== Oryza sativa Malate dehydrogenase (P0047B08.9) ==

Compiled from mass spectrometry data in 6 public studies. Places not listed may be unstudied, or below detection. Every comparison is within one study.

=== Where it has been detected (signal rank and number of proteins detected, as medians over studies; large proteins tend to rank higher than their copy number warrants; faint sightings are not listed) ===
shoot | rank 240 of 4300 (1 study)
shoot (Oryza sativa with Rhizoctonia solani) | rank 260 of 4300 (1 study)
leaf (Oryza sativa with Schizotetranychus oryzae) | rank 110 of 510 (1 study)
seedling | rank 410 of 4200 (1 study)
leaf | rank 420 of 3700 (4 studies, 130 to 1600)